**TG 17:0_17:0_17:1**

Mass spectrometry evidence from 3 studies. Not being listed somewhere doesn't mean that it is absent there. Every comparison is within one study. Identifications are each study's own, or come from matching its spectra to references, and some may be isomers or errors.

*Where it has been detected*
• blood plasma (Homo sapiens) [1 study]
• blood plasma (Mus musculus) [1 study]

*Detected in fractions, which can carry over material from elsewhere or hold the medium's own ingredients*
• skeletal muscle, mitochondria (Mus musculus) [1 study]

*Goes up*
• Alport syndrome vs healthy control [blood plasma of adult human donors]: 1.5× (n=20)